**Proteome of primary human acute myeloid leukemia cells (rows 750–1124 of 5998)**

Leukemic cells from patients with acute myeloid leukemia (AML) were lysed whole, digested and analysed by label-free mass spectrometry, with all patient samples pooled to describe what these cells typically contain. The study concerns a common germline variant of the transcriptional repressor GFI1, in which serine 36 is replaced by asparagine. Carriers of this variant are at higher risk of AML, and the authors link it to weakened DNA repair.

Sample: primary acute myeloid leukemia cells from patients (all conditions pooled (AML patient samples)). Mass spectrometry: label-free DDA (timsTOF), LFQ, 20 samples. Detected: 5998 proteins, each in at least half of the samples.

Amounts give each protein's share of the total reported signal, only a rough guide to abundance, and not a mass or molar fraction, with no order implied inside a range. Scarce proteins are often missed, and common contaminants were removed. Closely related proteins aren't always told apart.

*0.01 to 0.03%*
ACAA1 3-ketoacyl-CoA thiolase, peroxisomal
ACADS Short-chain specific acyl-CoA dehydrogenase, mitochondrial
ACIN1 Apoptotic chromatin condensation inducer in the nucleus
ACLY ATP-citrate synthase
ACOT13 Acyl-coenzyme A thioesterase 13
ACP1 Low molecular weight phosphotyrosine protein phosphatase
ACTL6A Actin-like protein 6A
ACTR1A Alpha-centractin
ADA Adenosine deaminase
ADPGK ADP-dependent glucokinase
AFG3L2 Mitochondrial inner membrane m-AAA protease component AFG3L2
AKAP17A A-kinase anchor protein 17A
ALDH16A1 Aldehyde dehydrogenase family 16 member A1
ALDH1B1 Aldehyde dehydrogenase X, mitochondrial
ALDH2 Aldehyde dehydrogenase, mitochondrial
ALDH4A1 Delta-1-pyrroline-5-carboxylate dehydrogenase, mitochondrial
ALDH5A1 Succinate-semialdehyde dehydrogenase, mitochondrial
ALDH9A1 4-trimethylaminobutyraldehyde dehydrogenase
ANXA11 Annexin A11
ANXA3 Annexin A3
ANXA4 Annexin A4
ANXA7 Annexin A7
AP2B1 AP-2 complex subunit beta
API5 Apoptosis inhibitor 5
APOBR Apolipoprotein B receptor
ARF4 ADP-ribosylation factor 4
ARL8A ADP-ribosylation factor-like protein 8A
ASPH Aspartyl/asparaginyl beta-hydroxylase
ATAD3A ATPase family AAA domain-containing protein 3A
ATP1B3 Sodium/potassium-transporting ATPase subunit beta-3
ATP6AP2 Renin receptor
ATP6V0D1 V-type proton ATPase subunit d 1
ATP6V1A V-type proton ATPase catalytic subunit A
ATP6V1G1 V-type proton ATPase subunit G 1
BASP1 Brain acid soluble protein 1
BCL2L13 Bcl-2-like protein 13
BCLAF1 Bcl-2-associated transcription factor 1
BLVRB Flavin reductase (NADPH)
BST1 ADP-ribosyl cyclase/cyclic ADP-ribose hydrolase 2
BTK Tyrosine-protein kinase BTK
CAND1 Cullin-associated NEDD8-dissociated protein 1
CAPN1 Calpain-1 catalytic subunit
CAPZA2 F-actin-capping protein subunit alpha-2
CBFB Core-binding factor subunit beta
CCAR1 Cell division cycle and apoptosis regulator protein 1
CCDC47 PAT complex subunit CCDC47
CCT5 T-complex protein 1 subunit epsilon
CD99 CD99 antigen
CDC37 Hsp90 co-chaperone Cdc37
CDS2 Phosphatidate cytidylyltransferase 2
CELF2 CUGBP Elav-like family member 2
CERS2 Ceramide synthase 2
CHMP4B Charged multivesicular body protein 4b
CHMP5 Charged multivesicular body protein 5
CISD1 CDGSH iron-sulfur domain-containing protein 1
CKAP5 Cytoskeleton-associated protein 5
CLINT1 Clathrin interactor 1
CNBP CCHC-type zinc finger nucleic acid binding protein
CNN2 Calponin-2
COMMD2 COMM domain-containing protein 2
COPA Coatomer subunit alpha
COPB2 Coatomer subunit beta'
CORO1C Coronin-1C
CORO7 Coronin-7
COX17 Cytochrome c oxidase copper chaperone
COX7A2L Cytochrome c oxidase subunit 7A2-like, mitochondrial
CPNE3 Copine-3
CPOX Oxygen-dependent coproporphyrinogen-III oxidase, mitochondrial
CPSF6 Cleavage and polyadenylation specificity factor subunit 6
CPT2 Carnitine O-palmitoyltransferase 2, mitochondrial
CREB1 Cyclic AMP-responsive element-binding protein 1
CREG1 Protein CREG1
CSE1L Exportin-2
CSNK2B Casein kinase II subunit beta
CSTB Cystatin-B
CSTF2 Cleavage stimulation factor subunit 2
CTBP1 C-terminal-binding protein 1
CUTC Copper homeostasis protein cutC homolog
CYRIB CYFIP-related Rac1 interactor B
DARS1 Aspartate--tRNA ligase, cytoplasmic
DAZAP1 DAZ-associated protein 1
DCTN2 Dynactin subunit 2
DDT/DDTL D-dopachrome decarboxylase
DDX18 ATP-dependent RNA helicase DDX18
DDX21 Nucleolar RNA helicase 2
DDX3X ATP-dependent RNA helicase DDX3X
DDX5 Probable ATP-dependent RNA helicase DDX5
DGLUCY D-glutamate cyclase, mitochondrial
DIABLO Diablo IAP-binding mitochondrial protein
DIAPH1 Protein diaphanous homolog 1
DLAT Dihydrolipoyllysine-residue acetyltransferase component of pyruvate dehydrogenase complex, mitochondrial
DNAJA2 DnaJ homolog subfamily A member 2
DPP3 Dipeptidyl peptidase 3
DPY30 Protein dpy-30 homolog
DUT Deoxyuridine 5'-triphosphate nucleotidohydrolase, mitochondrial
DYNC1H1 Cytoplasmic dynein 1 heavy chain 1
ECHDC1 Ethylmalonyl-CoA decarboxylase
EFHD2 EF-hand domain-containing protein D2
EIF1 Eukaryotic translation initiation factor 1
EIF3C/EIF3CL Eukaryotic translation initiation factor 3 subunit C
EIF3D Eukaryotic translation initiation factor 3 subunit D
EIF3F Eukaryotic translation initiation factor 3 subunit F
EIF3G Eukaryotic translation initiation factor 3 subunit G
EIF4A3 Eukaryotic initiation factor 4A-III
EIF4B Eukaryotic translation initiation factor 4B
EIF4E Eukaryotic translation initiation factor 4E
EIF4H Eukaryotic translation initiation factor 4H
EIF6 Eukaryotic translation initiation factor 6
ELOC Elongin-C
ENSA Alpha-endosulfine
ERAP1 Endoplasmic reticulum aminopeptidase 1
ERGIC1 Endoplasmic reticulum-Golgi intermediate compartment protein 1
ERMP1 Endoplasmic reticulum metallopeptidase 1
ESD S-formylglutathione hydrolase
ESYT2 Extended synaptotagmin-2
EZR Ezrin
F11R Junctional adhesion molecule A
FAHD1 Oxaloacetate tautomerase FAHD1, mitochondrial
FAM162A Protein FAM162A
FAM98B Protein FAM98B
FECH Ferrochelatase, mitochondrial
FEN1 Flap endonuclease 1
FGA Fibrinogen alpha chain
FKBP4 Peptidyl-prolyl cis-trans isomerase FKBP4
FLOT1 Flotillin-1
FTH1 Ferritin heavy chain
G3BP1 Ras GTPase-activating protein-binding protein 1
GAA Lysosomal alpha-glucosidase
GLB1 Beta-galactosidase
GLIPR2 Golgi-associated plant pathogenesis-related protein 1
GLYR1 Cytokine-like nuclear factor N-PAC
GNAI3 Guanine nucleotide-binding protein G(i) subunit alpha-3
GNS N-acetylglucosamine-6-sulfatase
GRB2 Growth factor receptor-bound protein 2
GSR Glutathione reductase, mitochondrial
GTF2I General transcription factor II-I
GUSB Beta-glucuronidase
H2AX/H2AC1 Histone H2AX
HACD3 Very-long-chain (3R)-3-hydroxyacyl-CoA dehydratase 3
HDAC2 Histone deacetylase 2
HEBP1 Heme-binding protein 1
HEXA Beta-hexosaminidase subunit alpha
HIBCH 3-hydroxyisobutyryl-CoA hydrolase, mitochondrial
HINT1 Adenosine 5'-monophosphoramidase HINT1
HLA-DPB1 HLA class II histocompatibility antigen, DP beta 1 chain
HMGB3 High mobility group protein B3
HNRNPH2 Heterogeneous nuclear ribonucleoprotein H2
HP Haptoglobin
HPRT1 Hypoxanthine-guanine phosphoribosyltransferase
HSPA4 Heat shock 70 kDa protein 4
HUWE1 E3 ubiquitin-protein ligase HUWE1
IARS2 Isoleucine--tRNA ligase, mitochondrial
IDH1 Isocitrate dehydrogenase [NADP] cytoplasmic
IGHA1 Immunoglobulin heavy constant alpha 1
IL16 Pro-interleukin-16
IQGAP2 Ras GTPase-activating-like protein IQGAP2
IRF2BP2 Interferon regulatory factor 2-binding protein 2
ITGAL Integrin alpha-L
ITGAM Integrin alpha-M
IVD Isovaleryl-CoA dehydrogenase, mitochondrial
KARS1 Lysine--tRNA ligase
LAMTOR1 Ragulator complex protein LAMTOR1
LAP3 Cytosol aminopeptidase
LARS1 Leucine--tRNA ligase, cytoplasmic
LETM1 Mitochondrial proton/calcium exchanger protein
LNPEP Leucyl-cystinyl aminopeptidase
LONP1 Lon protease homolog, mitochondrial
LPCAT2 Lysophosphatidylcholine acyltransferase 2
LRRFIP1 Leucine-rich repeat flightless-interacting protein 1
LSM3 U6 snRNA-associated Sm-like protein LSm3
LTA4H Leukotriene A-4 hydrolase
LTC4S Leukotriene C4 synthase
LYPLA1 Acyl-protein thioesterase 1
MACROH2A2 Core histone macro-H2A.2
MAGOHB/MAGOH Protein mago nashi homolog 2
MAGT1 Dolichyl-diphosphooligosaccharide--protein glycosyltransferase subunit MAGT1
MAT2A S-adenosylmethionine synthase isoform type-2
MCCC2 Methylcrotonoyl-CoA carboxylase beta chain, mitochondrial
MCM2 DNA replication licensing factor MCM2
MCM3 DNA replication licensing factor MCM3
MCM5 DNA replication licensing factor MCM5
MCM7 DNA replication licensing factor MCM7
MECP2 Methyl-CpG-binding protein 2
MESD LRP chaperone MESD
MGST2 Microsomal glutathione S-transferase 2
MRPL12 Large ribosomal subunit protein bL12m
MSH6 DNA mismatch repair protein Msh6
MTA2 Metastasis-associated protein MTA2
MVP Major vault protein
MYDGF Myeloid-derived growth factor
MYO1F Unconventional myosin-If
NADK2 NAD kinase 2, mitochondrial
NASP Nuclear autoantigenic sperm protein
NAT10 RNA cytidine acetyltransferase
NBAS NBAS subunit of NRZ tethering complex
NCF1 Neutrophil cytosol factor 1
NCK1 SH2/SH3 adapter protein NCK1
NCLN BOS complex subunit NCLN
NDUFA12 NADH dehydrogenase [ubiquinone] 1 alpha subcomplex subunit 12
NDUFAF2 NADH dehydrogenase [ubiquinone] 1 alpha subcomplex assembly factor 2
NDUFB1 NADH dehydrogenase [ubiquinone] 1 beta subcomplex subunit 1
NDUFB11 NADH dehydrogenase [ubiquinone] 1 beta subcomplex subunit 11, mitochondrial
NDUFB6 NADH dehydrogenase [ubiquinone] 1 beta subcomplex subunit 6
NDUFB8 NADH dehydrogenase [ubiquinone] 1 beta subcomplex subunit 8, mitochondrial
NDUFS6 NADH dehydrogenase [ubiquinone] iron-sulfur protein 6, mitochondrial
NDUFS7 NADH dehydrogenase [ubiquinone] iron-sulfur protein 7, mitochondrial
NIPSNAP2 Protein NipSnap homolog 2
NME1 Nucleoside diphosphate kinase A
NOLC1 Nucleolar and coiled-body phosphoprotein 1
NOMO2/NOMO3 BOS complex subunit NOMO2
NOP10 H/ACA ribonucleoprotein complex subunit 3
NOP2 28S rRNA (cytosine(4447)-C(5))-methyltransferase
NSF Vesicle-fusing ATPase
NUCKS1 Nuclear ubiquitous casein and cyclin-dependent kinase substrate 1
NUDT16L1 Tudor-interacting repair regulator protein
NUP62 Nuclear pore glycoprotein p62
NUP93 Nuclear pore complex protein Nup93
NUTF2 Nuclear transport factor 2
OTUB1 Ubiquitin thioesterase OTUB1
PABPN1/BCL2L2 Polyadenylate-binding protein 2
PAK2 Serine/threonine-protein kinase PAK 2
PDCD6 Programmed cell death protein 6
PDS5A Sister chromatid cohesion protein PDS5 homolog A
PDS5B Sister chromatid cohesion protein PDS5 homolog B
PECAM1 Platelet endothelial cell adhesion molecule
PF4V1 Platelet factor 4 variant
PFKL ATP-dependent 6-phosphofructokinase, liver type
PGLS 6-phosphogluconolactonase
PHF5A PHD finger-like domain-containing protein 5A
PHKA2 Phosphorylase b kinase regulatory subunit alpha, liver isoform
PITRM1 Presequence protease, mitochondrial
PLEK Pleckstrin
PLGRKT Plasminogen receptor (KT)
PLIN3 Perilipin-3
POLE3 DNA polymerase epsilon subunit 3
POLR3D DNA-directed RNA polymerase III subunit RPC4
PPBP Platelet basic protein
PPP2CA Serine/threonine-protein phosphatase 2A catalytic subunit alpha isoform
PPT1 Palmitoyl-protein thioesterase 1
PRCP Lysosomal Pro-X carboxypeptidase
PRDX2 Peroxiredoxin-2
PREB Guanine nucleotide-exchange factor SEC12
PRKAR1A cAMP-dependent protein kinase type I-alpha regulatory subunit
PRPF40A Pre-mRNA-processing factor 40 homolog A
PRSS57 Serine protease 57
PSMA3 Proteasome subunit alpha type-3
PSMA4 Proteasome subunit alpha type-4
PSMB4 Proteasome subunit beta type-4
PSMB8 Proteasome subunit beta type-8
PSMC3 26S proteasome regulatory subunit 6A
PSMD1 26S proteasome non-ATPase regulatory subunit 1
PSMD12 26S proteasome non-ATPase regulatory subunit 12
PSMD2 26S proteasome non-ATPase regulatory subunit 2
PSMD4 26S proteasome non-ATPase regulatory subunit 4
PTGS1 Prostaglandin G/H synthase 1
PUF60 Poly(U)-binding-splicing factor PUF60
PYCARD Apoptosis-associated speck-like protein containing a CARD
PYGL Glycogen phosphorylase, liver form
RAB11FIP1 Rab11 family-interacting protein 1
RAB5B Ras-related protein Rab-5B
RAB8A Ras-related protein Rab-8A
RAE1 mRNA export factor RAE1
RANBP1 Ran-specific GTPase-activating protein
RBBP7 Histone-binding protein RBBP7
RBM14 RNA-binding protein 14
RBM25 RNA-binding protein 25
RCN1 Reticulocalbin-1
RER1 Protein RER1
RPL10 Large ribosomal subunit protein uL16
RPL21 Large ribosomal subunit protein eL21
RPL27 Large ribosomal subunit protein eL27
RPL31 Large ribosomal subunit protein eL31
RPL34 Large ribosomal subunit protein eL34
RPL36 Large ribosomal subunit protein eL36
RPL36AL Ribosomal protein eL42-like
RPS11 Small ribosomal subunit protein uS17
RPS23 Small ribosomal subunit protein uS12
RPS24 Small ribosomal subunit protein eS24
RPS26/RPS26P11 Small ribosomal subunit protein eS26
RPS7 Small ribosomal subunit protein eS7
RTRAF RNA transcription, translation and transport factor protein
SACM1L Phosphatidylinositol-3-phosphatase SAC1
SAP18 Histone deacetylase complex subunit SAP18
SARNP SAP domain-containing ribonucleoprotein
SART1 U4/U6.U5 tri-snRNP-associated protein 1
SCAMP2 Secretory carrier-associated membrane protein 2
SDF2L1 Stromal cell-derived factor 2-like protein 1
SEC11A Signal peptidase complex catalytic subunit SEC11A
SEC63 Translocation protein SEC63 homolog
SEH1L Nucleoporin SEH1
SEPTIN2 Septin-2
SEPTIN6 Septin-6
SF3A1 Splicing factor 3A subunit 1
SF3A3 Splicing factor 3A subunit 3
SF3B4 Splicing factor 3B subunit 4
SFXN1 Sideroflexin-1
SKP1 S-phase kinase-associated protein 1
SLC25A1 Tricarboxylate transport protein, mitochondrial
SLC25A11 Mitochondrial 2-oxoglutarate/malate carrier protein
SLC25A20 Mitochondrial carnitine/acylcarnitine carrier protein
SLC2A3 Solute carrier family 2, facilitated glucose transporter member 3
SMARCC1 SWI/SNF complex subunit SMARCC1
SMARCC2 SWI/SNF complex subunit SMARCC2
SMARCD2 SWI/SNF-related matrix-associated actin-dependent regulator of chromatin subfamily D member 2
SMARCE1 SWI/SNF-related matrix-associated actin-dependent regulator of chromatin subfamily E member 1
SNAP23 Synaptosomal-associated protein 23
SNRNP40 U5 small nuclear ribonucleoprotein 40 kDa protein
SNRNP70 U1 small nuclear ribonucleoprotein 70 kDa
SNRPA U1 small nuclear ribonucleoprotein A
SNRPB2 U2 small nuclear ribonucleoprotein B''
SNRPE Small nuclear ribonucleoprotein E
SPCS2 Signal peptidase complex subunit 2
SPTAN1 Spectrin alpha chain, non-erythrocytic 1
SPTBN1 Spectrin beta chain, non-erythrocytic 1
SRP54 Signal recognition particle subunit SRP54
SRPRA Signal recognition particle receptor subunit alpha
SRRM1 Serine/arginine repetitive matrix protein 1
SRRM2 Serine/arginine repetitive matrix protein 2
SRRT Serrate RNA effector molecule homolog
SRSF10 Serine/arginine-rich splicing factor 10
SRSF9 Serine/arginine-rich splicing factor 9
STAT1 Signal transducer and activator of transcription 1-alpha/beta
SUCLA2 Succinate--CoA ligase [ADP-forming] subunit beta, mitochondrial
SUPT16H FACT complex subunit SPT16
SYNE1 Nesprin-1
SYNGR2 Synaptogyrin-2
TACC1 Transforming acidic coiled-coil-containing protein 1
TAF15 TATA-binding protein-associated factor 2N
TCP1 T-complex protein 1 subunit alpha
TEX10 Testis-expressed protein 10
TEX2 Testis-expressed protein 2
TF Serotransferrin
TFRC Transferrin receptor protein 1
THBS1 Thrombospondin-1
THRAP3 Thyroid hormone receptor-associated protein 3
TIAL1 Nucleolysin TIAR
TICAM2/TMED7 TIR domain-containing adapter molecule 2
TIMM8A Mitochondrial import inner membrane translocase subunit Tim8 A
TM9SF4 Transmembrane 9 superfamily member 4
TMED4 Transmembrane emp24 domain-containing protein 4
TMED5 Transmembrane emp24 domain-containing protein 5
TMOD3 Tropomodulin-3
TMX3 Protein disulfide-isomerase TMX3
TMX4 Thioredoxin-related transmembrane protein 4
TOMM40 Mitochondrial import receptor subunit TOM40 homolog
TOMM70 Mitochondrial import receptor subunit TOM70
TPD52L2 Tumor protein D54
TPP2 Tripeptidyl-peptidase 2
TSFM Elongation factor Ts, mitochondrial
TSN Translin
TWF2 Twinfilin-2
TXN2 Thioredoxin, mitochondrial
TXNDC12 Thioredoxin domain-containing protein 12
TXNL1 Thioredoxin-like protein 1
TXNRD2 Thioredoxin reductase 2, mitochondrial
TYW1/TYW1B S-adenosyl-L-methionine-dependent tRNA 4-demethylwyosine synthase TYW1
UBA2 SUMO-activating enzyme subunit 2
UBE2V1 Ubiquitin-conjugating enzyme E2 variant 1
UBQLN1 Ubiquilin-1
UBTF Nucleolar transcription factor 1
UGP2 UTP--glucose-1-phosphate uridylyltransferase
UNC13D Protein unc-13 homolog D
USP10 Ubiquitin carboxyl-terminal hydrolase 10
VASP Vasodilator-stimulated phosphoprotein
VCL Vinculin
VPS35 Vacuolar protein sorting-associated protein 35
VPS52 Vacuolar protein sorting-associated protein 52 homolog
VTN Vitronectin
WDR43 WD repeat-containing protein 43
WDR5 WD repeat-containing protein 5
XPO1 Exportin-1
YTHDC2 3'-5' RNA helicase YTHDC2
ZMYM2 Zinc finger MYM-type protein 2
ZNF207 BUB3-interacting and GLEBS motif-containing protein ZNF207
ZYX Zyxin